Title: CCDC93 (Coiled-coil domain-containing protein 93) in Equus caballus

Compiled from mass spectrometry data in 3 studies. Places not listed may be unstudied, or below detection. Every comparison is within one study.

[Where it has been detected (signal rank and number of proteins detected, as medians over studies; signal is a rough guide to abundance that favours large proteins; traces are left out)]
- right atrium; no. 1600 of 4800 (1 study)
- left ventricle; no. 1700 of 4500 (1 study)
- left atrium; no. 1700 of 4500 (1 study)
- right ventricle; no. 1800 of 4600 (1 study)
- superficial digital flexor tendon; no. 2100 of 4600 (1 study)
- articular cartilage; no. 1800 of 3000 (1 study)
- common digital extensor tendon; no. 2000 of 3800 (1 study)
- deep digital flexor tendon; no. 2100 of 3900 (1 study)